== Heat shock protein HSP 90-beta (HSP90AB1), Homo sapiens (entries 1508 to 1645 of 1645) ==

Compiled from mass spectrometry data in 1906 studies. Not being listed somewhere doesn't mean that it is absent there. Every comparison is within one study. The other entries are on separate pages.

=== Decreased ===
  9 days of differentiation vs undifferentiated iPSCs, in human iPSC-derived NGN2-induced glial-free excitatory neurons (igNeurons) differentiated from iPSCs: 2.8-fold (n=3)
  day 40 neurons vs undifferentiated iPSCs, in human iPSC-derived NGN2-induced glial-free excitatory neurons (igNeurons) differentiated from iPSCs: 2.9-fold (n=3)
  day 7 of neuronal induction vs undifferentiated iPSCs, in human iPSC-derived cells carrying doxycycline-inducible NGN2, cultured feeder-free: 1.6-fold (n=3)
  day 14 of neuronal induction vs undifferentiated iPSCs, in human iPSC-derived cells carrying doxycycline-inducible NGN2, cultured feeder-free: 1.8-fold (n=3)
  day 60 vs day 5 of maturation, cTnC D65A mutant, in human iPSC-derived cardiomyocytes: 3.5-fold (n=3)
  day 17 of differentiation vs day 0, in human induced pluripotent stem cells differentiated into keratinocytes in culture: 2.1-fold (n=5)
  day 3 of neuronal differentiation vs undifferentiated iPSCs, in human KOLF2.1J iPSCs differentiated into neurons in culture: 1.7-fold (n=5)
  day 7 of neuronal differentiation vs undifferentiated iPSCs, in human KOLF2.1J iPSCs differentiated into neurons in culture: 3-fold (n=5)
  day 10 of neuronal differentiation vs undifferentiated iPSCs, in human KOLF2.1J iPSCs differentiated into neurons in culture: 2.5-fold (n=5)
  day 14 of neuronal differentiation vs undifferentiated iPSCs, in human KOLF2.1J iPSCs differentiated into neurons in culture: 2.2-fold (n=5); this study has 2 more such comparisons
  day 5 vs day 0 of doxycycline-induced NGN3 differentiation, in human NGN3-inducible iPSC-derived neurons (NGN3m line) differentiated in culture: 1.8-fold (n=3)
  day 5 vs day 3 of doxycycline-induced NGN3 differentiation, in human NGN3-inducible iPSC-derived neurons (NGN3m line) differentiated in culture: 1.6-fold (n=3)
  day 4 of differentiation vs day 0 iPSCs, in human Ff-I01 iPSCs differentiated into hepatocyte-like cells in 2D culture: 1.6-fold (n=2)
  day 7 of differentiation vs day 0 iPSCs, in human Ff-I01 iPSCs differentiated into hepatocyte-like cells in 2D culture: 3.1-fold (n=3)
  day 9 of differentiation vs day 0 iPSCs, in human Ff-I01 iPSCs differentiated into hepatocyte-like cells in 2D culture: 3.1-fold (n=3)
  day 11 of differentiation vs day 0 iPSCs, in human Ff-I01 iPSCs differentiated into hepatocyte-like cells in 2D culture: 3.5-fold (n=3); this study has 3 more such comparisons
  apical-out suspension culture vs Matrigel culture, both in differentiation medium for 6 days, in human jejunal enteroids derived from adult stem cells: 2.1-fold (n=4)
  HSP90beta knockout vs empty vector, in human K562 cells: 12-fold (n=5)
  day 15 of differentiation vs day 0, wild type, in human LUHMES cells differentiated towards neurons in culture: 2-fold (n=3)
  STARD7 shRNA knockdown vs control shRNA, in human MCF7 breast cancer cells: 1.6-fold (n=3)
  differentiation time point 10 vs time point 1, in human iPSC-derived patterned motor neurons: 1.9-fold (n=2)
  neural progenitor cells vs pluripotent stem cells, in neural progenitor cells differentiated from human induced pluripotent stem cells vs human induced pluripotent stem cells: 2-fold (n=6)
  day 21 neural stem cells vs day 0 iPSCs, in 3D neural stem cell spheroids derived from human SBAD2 iPSCs by neural induction vs human SBAD2 induced pluripotent stem cells: 1.6-fold (n=5)
  5 uM brequinar (24 h) vs DMSO, in human PaTu-8902 pancreatic cancer cells: 1.3-fold (n=3)
  500 nM brequinar (7 days) vs DMSO, in human PaTu-8902 pancreatic cancer cells: 2.3-fold (n=3)
  5 uM brequinar (7 days) vs DMSO, in human PaTu-8902 pancreatic cancer cells: 2.6-fold (n=3)
  erythrocytes vs circulating reticulocytes, in human erythrocytes isolated from peripheral blood vs human circulating reticulocytes isolated from peripheral blood: 2.1-fold (n=4)
  day 3 vs day 0 of neuronal induction, 2D culture, in human ReNcell neural stem cells differentiated into neurons: 1.5-fold (n=2)
  day 8 vs day 0 of neuronal induction, 2D culture, in human ReNcell neural stem cells differentiated into neurons: 1.6-fold (n=2)
  day 18 vs day 0 of neuronal induction, 2D culture, in human ReNcell neural stem cells differentiated into neurons: 1.6-fold (n=2)
  day 18 vs day 0 of neuronal induction, 3D culture, in human ReNcell neural stem cells differentiated into neurons: 1.3-fold (n=2)
  palbociclib 6 days vs 2 days, in human RPE1 cells arrested in G1 with palbociclib: 1.4-fold (n=3)
  6 months after non-surgical periodontal treatment vs before treatment, in saliva of adults with stage III grade C periodontitis: 1.6-fold (n=10)
  differentiated vs undifferentiated, wild type, in human SH-SY5Y neuroblastoma cells: 1.6-fold (n=3)
  retinoic acid in 10% FBS for 6 days vs undifferentiated, in human SH-SY5Y neuroblastoma cells: 1.7-fold (n=3)
  retinoic acid in 3% FBS for 6 days vs undifferentiated, in human SH-SY5Y neuroblastoma cells: 1.6-fold (n=3)
  leiomyosarcoma vs undifferentiated pleomorphic sarcoma, in formalin-fixed paraffin-embedded soft tissue sarcoma tumours from patients: 1.6-fold (n=10)
  oxaliplatin vs untreated, both with scramble siRNA, in human SW620 colorectal cancer cells: 2.4-fold (n=3)
  oxaliplatin vs untreated, both with OGT knockdown, in human SW620 colorectal cancer cells: 1.6-fold (n=3)
  Sertoli cell only syndrome vs obstructive azoospermia with normal spermatogenesis, in formalin-fixed paraffin-embedded testis biopsies from men with azoospermia: 1.9-fold (n=9)
  Sertoli cell only syndrome vs hypospermatogenesis, in formalin-fixed paraffin-embedded testis biopsies from men with azoospermia: 1.5-fold (n=9)
  TNF plus cycloheximide (4 h) vs before treatment, in culture supernatant of human THP-1 cells: 1.5-fold (n=4)
  DON vs untreated, in human U937 promonocytic cells: 1.3-fold (n=3)
  DON plus prostratin vs untreated, in human U937 promonocytic cells: 1.3-fold (n=3)

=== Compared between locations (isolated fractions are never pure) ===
  embryonal carcinoma cells vs foreskin fibroblasts, in Homo sapiens: 2.4-fold higher (n=3)
  anion exchange late peak vs protein extract, in guanidine-HCl extracts of thoracic aortic aneurysm tissue from patients: 1.8-fold higher (n=4)
  EV-rich SEC fraction vs bulk protein SEC fraction, in Homo sapiens ascites: 10-fold higher (n=12)
  immune-enriched vs tumor-enriched cellular neighborhood, in archival FFPE triple-negative breast cancer tissue, laser-microdissected cellular neighborhoods: 2-fold lower (n=4)
  P1 subpopulation vs unfractionated bulk sEVs, in Homo sapiens cardiac progenitor cells extracellular vesicles: 1.8-fold lower (n=4)
  P2 subpopulation vs unfractionated bulk sEVs, in Homo sapiens cardiac progenitor cells extracellular vesicles: 1.6-fold lower (n=4)
  nucleus vs cytosol, resting cells, in Homo sapiens CD4+ T cells: 3.1-fold lower (n=3)
  membrane/organelle fraction vs cytosol, resting cells, in Homo sapiens CD4+ T cells: 2.7-fold lower (n=3)
  isolated cerebral vessels vs bulk cortical tissue, in cortical brain tissue of healthy adult humans: 3-fold lower (n=4)
  nucleus vs cytoplasm in mock-infected cells, in Homo sapiens cultured cells: 4-fold lower (n=4)
  embryonic stem cells vs foreskin fibroblasts, in Homo sapiens: 2.6-fold higher (n=3)
  fibroblasts vs embryonic stem cells, in Homo sapiens: 2.9-fold lower (n=3)
  fibroblasts vs iPSCs, in Homo sapiens: 2.1-fold lower (n=3)
  foreskin fibroblasts vs H9 embryonic stem cells, in Homo sapiens: 1.4-fold lower (n=3)
  foreskin fibroblasts vs HS980 embryonic stem cells, in Homo sapiens: 1.5-fold lower (n=3)
  nuclear vs cytoplasmic fraction, mock-infected, in Homo sapiens foreskin fibroblasts: 6.8-fold lower (n=3)
  tumor cell regions vs cancer-associated fibroblast regions, in Homo sapiens: 1.5-fold higher (n=3)
  HBMEC/ciB vs hCMEC/D3 plasma membrane, in Homo sapiens plasma membrane: 2.2-fold higher (n=3)
  nuclear fraction vs cytoplasmic fraction, in Homo sapiens HEK293F cells: 4.6-fold lower (n=4)
  microsomes vs cell lysate, in human HEK293T cells expressing cleavable epitope-tagged REEP5: 2-fold lower (n=3)
  microsomes vs cell lysate, in human HEK293T cells expressing cleavable epitope-tagged SEC61b: 2-fold lower (n=3)
  hiPS cells vs HEK293 cells, both carrying inducible KRAB-dCas9, in Homo sapiens: 1.6-fold higher (n=3)
  KURAMOCHI vs OVSAHO cells, in Homo sapiens: 1.7-fold lower (n=6)
  liver sinusoidal endothelial cells vs hepatocytes, in Homo sapiens: 2.8-fold higher (n=3)
  MDA-MB-231 exosomes vs MCF7 exosomes, in Homo sapiens extracellular vesicles: 3-fold higher (n=4)
  MDA-MB-453 exosomes vs MCF7 exosomes, in Homo sapiens extracellular vesicles: 2.8-fold higher (n=4)
  extracellular vesicle fraction vs soluble factor fraction, in serum-free conditioned medium of human MRC5 lung fibroblasts: 5.4-fold lower (n=5)
  nucleus vs whole cell input, in human neural stem cells: 3-fold lower (n=4)
  nucleus vs cytosol, in human neural stem cells: 3.3-fold lower (n=4)
  PC3 vs 22RV1 cells, both vehicle controls in full medium, in Homo sapiens: 4.4-fold higher (n=2)
  large EVs vs small EVs, both from non-demented controls, in Homo sapiens prefrontal cortex: 2-fold higher (n=3, technical repeats)
  skull vs pelvis, in Homo sapiens: 1.6-fold lower (n=15)
  tumor cell compartment vs stroma compartment, primary tumor, in Homo sapiens: 2.1-fold higher (n=12)
  small extracellular vesicles vs cell lysate, in human SW480 colorectal cancer cells: 3-fold lower (n=3)
  large extracellular vesicles vs cell lysate, in human SW480 colorectal cancer cells: 2.6-fold lower (n=3)
  small extracellular vesicles vs cell lysate, in human SW620 colorectal cancer cells: 3.5-fold lower (n=3)
  large extracellular vesicles vs cell lysate, in human SW620 colorectal cancer cells: 2.2-fold lower (n=3)

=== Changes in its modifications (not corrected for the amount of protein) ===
  K107 ubiquitination (diGly remnant on lysine) (P08238): CCNF knockout vs wild type, in human SH-SY5Y cells: 1.6-fold lower (n=4)
  K107 GlyGly(K) remnant of ubiquitin and ISG15 conjugation (P08238): ISG15 knockdown vs control, in lipid droplets isolated from oleic acid-treated, Mycobacterium tuberculosis-infected human THP-1 macrophages: 2.4-fold lower (n=3)
  K223 acetylation (P08238): KANSL2 knockout vs wild type, in human JJN3 multiple myeloma cells: 2.2-fold lower (n=4)
  K242 acetylation (P08238): catalytically inactive HDAC3 transgene vs wild type, in human HAP1 cells: 2.4-fold higher (n=3)
  K247 acetylation (P08238): catalytically inactive HDAC3 transgene vs wild type, in human HAP1 cells: 2-fold higher (n=3)
  K247 acetylation (P08238): HDAC3 knockout with catalytically inactive HDAC3 vs wild type, in human HAP1 cells: 1.4-fold higher (n=3)
  K354 GlyGly(K) remnant of ubiquitin and ISG15 conjugation (P08238): ISG15 knockdown vs control, in lipid droplets isolated from oleic acid-treated, Mycobacterium tuberculosis-infected human THP-1 macrophages: 3.1-fold lower (n=3)
  K411 ubiquitylation (GlyGly on lysine) (P08238): atrial fibrillation vs sinus rhythm, in left atrial appendage tissue of patients undergoing cardiac valve surgery: 2.1-fold higher (n=3)
  K435 GlyGly(K) remnant of ubiquitin and ISG15 conjugation (P08238): ISG15 knockdown vs control, in lipid droplets isolated from oleic acid-treated, Mycobacterium tuberculosis-infected human THP-1 macrophages: 2.4-fold lower (n=3)
  K438 GlyGly(K) remnant of ubiquitin and ISG15 conjugation (P08238): ISG15 knockdown vs control, in lipid droplets isolated from oleic acid-treated, Mycobacterium tuberculosis-infected human THP-1 macrophages: 3-fold lower (n=3)
  K607 GlyGly(K) remnant of ubiquitin and ISG15 conjugation (P08238): ISG15 knockdown vs control, in lipid droplets isolated from oleic acid-treated, Mycobacterium tuberculosis-infected human THP-1 macrophages: 2.1-fold lower (n=3)
  K69 ubiquitination (diGly remnant on lysine) (P08238): CCNF knockout vs wild type, in human SH-SY5Y cells: 1.5-fold lower (n=4)
  S206 phosphorylation (P08238): 10% serum (10 min) vs untreated, in human MIA PaCa-2 cells: 7.8-fold higher (n=4)
  S226 phosphorylation (P08238): osimertinib-resistant AZR4 vs sensitive parental, both treated with 50 nM osimertinib for 1 h, in human H1975 lung adenocarcinoma cells: 1.7-fold higher (n=3)
  S226 phosphorylation (P08238): activation for 15 min vs unstimulated, in human Jurkat T cells: 1.6-fold lower (n=3)
  S226 phosphorylation (P08238): activation for 6 h vs unstimulated, in human Jurkat T cells: 4.5-fold lower (n=3)
  S226 phosphorylation (P08238): activation for 18 h vs unstimulated, in human Jurkat T cells: 1.9-fold lower (n=3)
  S226 phosphorylation (P08238): FGF4 (1 h) vs untreated, in human MCF-7 breast cancer cells: 1.9-fold lower (n=3)
  S226 phosphorylation (P08238): vvDD-IL2 vaccinia virus infection vs mock, in human PANC-1 pancreatic carcinoma cells: 1.4-fold lower (n=4)
  S226 phosphorylation (P08238): kinase-dead DYRK1A(K188R)-SFB vs wild-type DYRK1A-SFB overexpression, in human RPE-1 retinal pigment epithelial cells: 2.4-fold higher (n=4)
  S226 phosphorylation (P08238): 2 µM rosiglitazone vs solvent control, in differentiated human SGBS adipocytes at day 12: 4.6-fold higher (n=4)
  S226 phosphorylation (P08238): differentiated adipocytes (solvent) vs preadipocytes, in differentiated human SGBS adipocytes at day 12 vs human SGBS preadipocytes: 8.2-fold lower (n=4)
  S255 phosphorylation (P08238): 2 µM rosiglitazone vs solvent control, in differentiated human SGBS adipocytes at day 12: 2-fold higher (n=4)
  S255 phosphorylation (P08238): longdaysin (10 µM, 48 h) vs DMSO, in human U2OS cells: 1.7-fold lower (n=3)
  S261 phosphorylation (P08238): 2 µM rosiglitazone vs solvent control, in differentiated human SGBS adipocytes at day 12: 1.8-fold higher (n=4)
  S307 phosphorylation (P08238): 30 min anti-IgM stimulation vs unstimulated, both with DMSO solvent, in human BL-2 Burkitt lymphoma cells: 1.3-fold higher (n=2)
  S445 phosphorylation (P08238): 10% serum (10 min) vs untreated, in human cardiac myocytes (HCM) in culture: 10-fold higher (n=4)
  S445 phosphorylation (P08238): DYRK1B-SFB overexpression (doxycycline, 36 h) vs DYRK1B control line, in human RPE1 epithelial cells: 1.3-fold higher (n=2)
  S452 phosphorylation (P08238): glucagon vs vehicle, in human hepatocellular carcinoma cells, phosphopeptide-enriched: 21-fold higher (n=4)
  S452 phosphorylation (P08238): 18 nM carfilzomib (24 h) vs DMSO, in human MM.1S multiple myeloma cells: 20-fold higher (n=3)
  S452 phosphorylation (P08238): vvDD-IL2 vaccinia virus infection vs mock, in human PANC-1 pancreatic carcinoma cells: 4.7-fold lower (n=4)
  S452 phosphorylation (P08238): USP7 inhibitor (2 h) vs untreated, in human retinal pigment epithelial cells: 2.1-fold higher (n=3)
  S452 phosphorylation (P08238): USP7 inhibitor (4 h) vs untreated, in human retinal pigment epithelial cells: 2.7-fold higher (n=2)
  S462 phosphorylation (P08238): 10% serum (10 min) vs untreated, in human ML-1 cells: 77-fold lower (n=4)
  S482 phosphorylation (P08238): 10% serum (10 min) vs untreated, in human cardiac myocytes (HCM) in culture: 2.8-fold lower (n=4)
  S532 phosphorylation (P08238): vvDD-IL2 vaccinia virus infection vs mock, in human PANC-1 pancreatic carcinoma cells: 2-fold lower (n=4)
  S532 phosphorylation (P08238): 8 days vs 0 min of differentiation, in human pluripotent stem cells differentiating into cerebral organoids: 1.4-fold lower (n=4)
  S586 phosphorylation (P08238): 10% serum (10 min) vs untreated, in human DLD-1 cells: 11-fold lower (n=4)
  S615 phosphorylation (P08238): 10% serum (10 min) vs untreated, in human cardiac myocytes (HCM) in culture: 2.5-fold lower (n=4)
  S718 phosphorylation (P08238): Salmonella infection (30 min) vs uninfected, in human HCT116 cells: 1.7-fold lower (n=3)
  S718 phosphorylation (P08238): Salmonella infection (2 h) vs uninfected, in human HCT116 cells: 2-fold lower (n=3)
  S718 phosphorylation (P08238): okadaic acid vs untreated, in human retinal pigment epithelial cells: 4.7-fold higher (n=3)
  T104 phosphorylation (P08238): copanlisib plus subasumstat (24 h) vs vehicle control (24 h), in human pancreatic ductal adenocarcinoma cells: 1.9-fold higher (n=3)
  T285 phosphorylation (P08238): vvDD-IL2 vaccinia virus infection vs mock, in human PANC-1 pancreatic carcinoma cells: 1.4-fold lower (n=4)
  T309 phosphorylation (P08238): 30 min anti-IgM stimulation vs unstimulated, both with DMSO solvent, in human BL-2 Burkitt lymphoma cells: 1.3-fold higher (n=2)
  T446 phosphorylation (P08238): 10% serum (10 min) vs untreated, in human MIA PaCa-2 cells: 140-fold higher (n=4)
  Y301 phosphorylation (P08238): DYRK1B-SFB overexpression (doxycycline, 36 h) vs DYRK1B control line, in human RPE1 epithelial cells: 2.2-fold lower (n=2)
  Y457 phosphorylation (P08238): 10% serum (10 min) vs untreated, in human cardiac myocytes (HCM) in culture: 3.5-fold higher (n=4)
  Y484 phosphorylation (P08238): imatinib-resistant ImR vs parental K562, both drug-free, in human K562 chronic myeloid leukemia cells and their imatinib-resistant derivative ImR: 2.5-fold higher (n=4)
  Y485 phosphotyrosine (P08238): pirtobrutinib vs DMSO in wild-type BTK cells, in human TMD8 lymphoma cells expressing BTK: 2.5-fold higher (n=2)
  Y596 tyrosine phosphorylation (P08238): CSK inhibitor (120 min) vs DMSO, in human DOHH2 B-cell lymphoma cells: 1.9-fold lower (n=3)
  Y596 phosphotyrosine (P08238): pirtobrutinib vs DMSO in wild-type BTK cells, in human TMD8 lymphoma cells expressing BTK: 2.1-fold lower (n=2)
  Y596 phosphotyrosine (P08238): pirtobrutinib vs DMSO in BTK L528W cells, in human TMD8 lymphoma cells expressing BTK: 2.1-fold lower (n=3)
  Y596 tyrosine phosphorylation (P08238): 3-IB-PP1 (15 min) vs DMSO, in human TMD8 B-cell lymphoma cells expressing analog-sensitive CSK-T266G: 1.5-fold lower (n=2)
  Y596 tyrosine phosphorylation (P08238): 3-IB-PP1 (120 min) vs DMSO, in human TMD8 B-cell lymphoma cells expressing analog-sensitive CSK-T266G: 1.7-fold lower (n=2)
  Y596 tyrosine phosphorylation (P08238): CSK inhibitor (120 min) vs DMSO, in human TMD8 B-cell lymphoma cells: 2.6-fold lower (n=3)
  Y619 phosphorylation (P08238): 30 min anti-IgM stimulation vs unstimulated, both with DMSO solvent, in human BL-2 Burkitt lymphoma cells: 1.8-fold higher (n=2)